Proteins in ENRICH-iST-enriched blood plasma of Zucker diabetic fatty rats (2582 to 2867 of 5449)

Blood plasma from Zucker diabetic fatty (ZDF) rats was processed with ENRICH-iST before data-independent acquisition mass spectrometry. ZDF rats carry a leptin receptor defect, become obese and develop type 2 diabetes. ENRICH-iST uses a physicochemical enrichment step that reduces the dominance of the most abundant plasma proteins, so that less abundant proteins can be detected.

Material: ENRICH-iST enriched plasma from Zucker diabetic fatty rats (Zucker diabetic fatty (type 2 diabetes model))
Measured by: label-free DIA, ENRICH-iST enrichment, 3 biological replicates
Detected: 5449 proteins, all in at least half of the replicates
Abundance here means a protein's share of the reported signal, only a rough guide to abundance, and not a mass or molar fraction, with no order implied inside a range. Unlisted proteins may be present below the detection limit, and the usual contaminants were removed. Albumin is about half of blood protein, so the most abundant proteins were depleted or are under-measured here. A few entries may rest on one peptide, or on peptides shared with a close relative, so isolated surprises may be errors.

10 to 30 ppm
AABR07006081.1 [A0A8I6GBT2]; AABR07016623.1 [D3ZEI0]; AABR07065781.1 [D4ADK9]; Abcb6 [O70595]; Abcc5 [Q9QYM0]; Abcf2 [A0A0G2K762]; Abcg3l3 [A0A8I6ACK9]; Acox1 [P07872]; Acsf2 [Q499N5]; Acss2 [A0A8I6GJ11]; Adk [Q64640]; Afdn [O35889]; Agfg2 [A0A0G2K7G2]; Akr1a1 [P51635]; Akr7a2 [Q8CG45]; Ap1s1 [B5DFI3]; Arfgef2 [Q7TSU1]; Arg1 [P07824]; Arhgap4 [A0A0G2JVF0]; Arhgef7 [O55043]; Armc1 [B0BN83].
Arpc5l [A1L108]; Atg3 [Q6AZ50]; Atp2b1 [P11505]; Atp5if1 [Q03344]; Atp6ap1 [O54715]; Avl9 [A0A8I5ZNY0]; UPF0729 protein C18orf32 homolog (B1WC88); Babam1 [Q5XIJ6]; Bhmt [O09171]; Bid [Q9JLT6]; Bloc1s2 [Q32WR5]; Bloc1s4 [G3V6R9]; Blvra [P46844]; Bnip1 [Q8VHI8]; Bphl [F7FBS0]; Btf3 [F7EZE5]; Camp [G3V8S9]; Casp9 [Q9JHK1]; Cbfb [Q66HA7]; Ccm2 [A0A8I5ZT10]; Cd74 [P10247].
Cdc37l1 [Q5XIC3]; Cdc42bpb [Q7TT49]; Cdk16 [Q63686]; Chid1 [A0JPQ9]; Chmp2b [F1M8B7]; Chn1 [P30337]; Chst12 [Q498S0]; Ciapin1 [Q5XID1]; Clcn3 [P51792]; Clec4f [P10716]; Clptm1 [B2RYF6]; Col11a1 [P20909]; Cops4 [Q68FS2]; Cox6a1 [P10818]; Creld2 [Q4G063]; Crlf2 [Q8R4S8]; Crtc3 [F1LVL6]; Cse1l [D3ZPR0]; Csnk1d [Q06486]; Csnk1e [Q9JJ76]; Ctsc [P80067].
Ctsh [P00786]; Cul5 [Q9JJ31]; Cybc1 [Q6AYA6]; Cytl1 [B5DFG7]; Dcp1b [D3ZZJ7]; Dctn5 [A0A8I6A0T5]; Dgka [P51556]; Dhodh [Q63707]; Dnaja3 [A0A0G2K5E4]; Dnajb12 [F7F4L4]; Dnajb14 [A0A0G2JTM9]; Dock11 [F1LQ91]; Drg1 [A0A8J8YRV3]; Dspp [Q62598]; Ecpas [A0A8I6AH81]; Efcab8 [A0A8I6AS75]; Emc3 [Q5U2V8]; ENSRNOG00000062657 [A0A8I6G1P7]; ENSRNOG00000064657 [A0A8I5ZPG7]; ENSRNOG00000069838 [M0RCL7]; Erc1 [Q811U3].
Exoc3l2 [A0A8I6A4S8]; Ext1 [G3V901]; Fbn1 [G3V9M6]; Fkbp15 [A0A8I6A7U0]; Furin [P23377]; Gcsh [Q5I0P2]; Gdf15 [Q9Z0J6]; Get4 [F1LXF5]; Git1 [Q9Z272]; Glb1 [D3ZUM4]; Gltpd2 [A0A8I5Y8A9]; Gmps [Q4V7C6]; Gnb5 [P62882]; Golm1 [A0A8I5ZPY1]; Gorasp1 [O35254]; Gp6 [M0R8A3]; Gpd1 [O35077]; Gpr107 [D3ZWZ9]; Gpr157 [Q5FVG1]; Gpsm1 [Q9R080]; Grhpr [A0A8J8XIM5].
Grk5 [Q62833]; Gsdmd [A0A096MJ11]; Hadh [Q9WVK7]; Hamp [Q99MH3]; Haus8 [Q5BK57]; Hjv [Q8N7M5]; Hnrnpdl [Q3SWU3]; Hps1 [A0A8I6AEI1]; Ifgga2l1 [F7F0H6]; Ifi35 [Q5M849]; Igf2 [P01346]; Igfbp4 [P21744]; Igkvl-ps6 [A0A8I5Y7P7]; Ikbkg [Q6TMG5]; Impa1 [P97697]; Inpp1 [Q5RJK6]; Inpp4a [Q62784]; Inpp4b [Q9QWG5]; Ipo7 [D4AE96]; Irag2 [F1LXR9]; Itch [A0A0G2K9T1].
Itga1 [P18614]; Itprid2 [D3ZLC3]; Jam3 [Q68FQ2]; Kars1 [Q5XIM7]; Kpna1 [P83953]; Lamtor3 [Q5U204]; Lat [O70601]; Lbr [O08984]; Lcn5 [P06911]; Lgals9 [P97840]; Lifr [O70535]; LOC100294508 [F1M4J1]; LOC100360940 [D4A7Z5]; LOC103690609 [A0A8I5Y9A4]; Lrch1 [A0A8I6AAA9]; Lrmda [A0A8I6GL34]; Lrrc1 [G3V6R4]; Lsm12 [A0A8I6GM11]; Lsr [Q9WU74]; Lss [P48450]; Lysmd1 [Q5HZA4].
Magt1 [O35777]; Map4k4 [A0A8I5ZLV4]; Mast4 [A0A8I6AUJ4]; Mat2b [Q5U2R0]; Mccc1 [Q5I0C3]; Metap1 [D3ZE72]; Mettl13 [A0A8I5ZV13]; Mfn2 [Q8R500]; Mfsd10 [D3ZD83]; Mfsd2b [D4A482]; Mib1 [D3ZUV2]; Mphosph9 [A0A8I6A131]; Mri1 [Q5HZE4]; Mrpl41 [Q5BJX1]; Mtarc2 [O88994]; Muc13 [P97881]; Mvb12a [Q6P777]; Myo7a [A0A8I5ZWB0]; Naa80 [A0A0G2JV35]; Napsa [F7FL28]; Ndufb4 [A0A8I5ZPY8].
Nek7 [D3ZBE5]; Nit2 [Q497B0]; Nln [P42676]; Nmi [A0A8I6A371]; Nt5e [P21588]; Nufip2 [A0A8I5ZQZ1]; Nup62 [P17955]; Nutf2 [P61972]; Ogfrl1 [Q4KLH3]; Parm1 [Q6P9X9]; Parp12 [D4A3V3]; Pde4d [P14270]; Pdgfc [Q9EQX6]; Pdk3 [B5DFI9]; Peak1 [D4A563]; Pecr [Q9WVK3]; Pelo [Q5XIP1]; Pfkfb2 [Q9JJH5]; Pgam5 [Q562B5]; Pgm3 [B2RYN0]; Pi4k2a [Q99M64].
Pik3c3 [O88763]; Pik3r1 [Q63787]; Plbd2 [Q4QQW8]; Plekha7 [A0A8I5ZXL6]; Pmm1 [Q5RK25]; Ppp6c [Q64620]; Preb [Q9WTV0]; Prkra [Q4V8C7]; Prmt1 [Q63009]; Psmb6 [P28073]; Psmd6 [F7FGV7]; Qpct [D4AC85]; R3hdm1 [F1LNT3]; Rab10 [P35281]; Rab12 [P35284]; Rabep1 [O35550]; Rabgef1 [A0A8I6ABA8]; Rabif [Q08326]; Rabl6 [D3ZKQ4]; Rala [P63322]; Rarres1 [Q58NB7].
Rasa1 [P50904]; Rdh11 [Q6TUD3]; Relch [A0A8I5ZRA1]; Retn [Q8K4J7]; RGD1565617 [D3ZYE2]; Rgs7 [P49803]; Riok3 [A0A8I5ZZZ6]; Rnaseh2a [Q5U209]; Rpap3 [Q68FQ7]; Rpl14 [Q63507]; Rpl17 [P24049]; Rpl3 [P21531]; Rpl34 [P11250]; Rpl7 [P05426]; Rps6 [P62755]; Rps6kb2 [D4AE24]; RT1-S3 [F1LQF2]; Scrn3 [A0A0G2K189]; Sec11c [Q9WTR7]; Sec63 [A0A0G2JUJ9]; Sephs1 [D3ZFY0].
Sftpd [P35248]; Sh2d4a [Q6AYC8]; Siae [P82450]; Slc22a23 [Q9QZG1]; Slc25a10 [O89035]; Slc2a4 [P19357]; Slc35b3 [A0A8I6ACP7]; Slc4a1 [P23562]; Slco3a1 [Q99N02]; Smap2 [A0A8J8XM71]; Smim20 [C0HLM6]; Smpd2 [Q9ET64]; Sppl2a [A0A0G2JYA3]; Stap2 [A0A8I6G264]; Stard3nl [A0A8I6AB58]; Sts [P15589]; Stub1 [A6HD62]; Stx5 [Q08851]; Sub1 [Q63396]; Swap70 [D3ZRE7]; Sys1 [D3ZY25].
Tac3 [P08435]; Tagln [P31232]; Tbc1d23 [D4AAH9]; Tbcel [Q5PQJ7]; Tdrd3 [Q66HC1]; Timm10 [P62074]; Tm6sf1 [A0A8I5XWV4]; Tmc8 [A0A8I6ACB7]; Tmem230 [Q5BJP5]; Tmf1 [A0A0G2JZ48]; Tom1l1 [F1LM81]; Trappc13 [Q5M887]; Trappc8 [F1M9W9]; Triap1 [D3ZY71]; Tstd3 [G3V8W9]; Tut7 [A0A8I6GE00]; Txnrd1 [O89049]; Uap1l1 [B5DEH4]; Uba6 [D4A8H3]; Ubp1 [A0A8I6GFC7]; Ufsp2 [Q5XIB4].
Umps [Q4QQS7]; Uqcrq [Q7TQ16]; Usp10 [Q3KR59]; Usp8 [D3ZN39]; Vash1 [D4AE85]; Vim [P31000]; Vps26b [B1WBS4]; Wasl [O08816]; Wdr11 [D3Z9L5]; Wwp2 [B4F767]; Yipf5 [Q5XID0]; Ythdc2 [A0A8I5ZKH1]; Znrd2 [D3ZG88].